# Uncharacterized protein LOC541336 (zgc:112496), Danio rerio

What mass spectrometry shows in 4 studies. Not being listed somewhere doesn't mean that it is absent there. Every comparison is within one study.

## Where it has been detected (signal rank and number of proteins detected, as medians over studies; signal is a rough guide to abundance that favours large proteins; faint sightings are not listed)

• embryo [rank 1500 of 7700 (1 study)]
• sperm [rank 2400 of 4700 (1 study)]
• PAC2 cells [rank 3100 of 6400 (1 study)]
• larval trunk [rank 3900 of 5700 (1 study)]